Pygo2 Pygopus family PHD finger 2, Rattus norvegicus

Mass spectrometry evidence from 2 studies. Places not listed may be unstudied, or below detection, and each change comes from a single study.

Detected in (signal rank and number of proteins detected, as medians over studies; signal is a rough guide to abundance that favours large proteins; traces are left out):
  heart primordium  #4600 of 7200 (1 study)

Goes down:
  angiotumoroid (tumor cells plus microvascular fragments) vs tumor cell spheroid — angiotumoroids of primary rat breast tumor cells co-cultured with adipose-derived microvascular fragments in low-attachment culture vs spheroids of primary rat breast tumor cells grown in low-attachment culture — 1.9× (n=4)
  angiotumoroid (tumor cells plus microvascular fragments) vs microvascular fragment spheroid — angiotumoroids of primary rat breast tumor cells co-cultured with adipose-derived microvascular fragments in low-attachment culture vs spheroids of rat adipose-derived microvascular fragments grown in low-attachment culture — 1.6× (n=4)